**Glycine max LOC100809737 (3-isopropylmalate dehydratase)**

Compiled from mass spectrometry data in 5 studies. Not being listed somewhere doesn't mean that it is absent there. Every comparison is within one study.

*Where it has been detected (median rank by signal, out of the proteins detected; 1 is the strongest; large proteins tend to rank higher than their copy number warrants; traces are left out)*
• alternative protein food | rank 800 of 4300 (1 study)
• leaf | rank 1100 of 4500 (2 studies, 1000 to 1200)
• radicle | rank 980 of 3100 (1 study)
• root | rank 3600 of 5500 (1 study)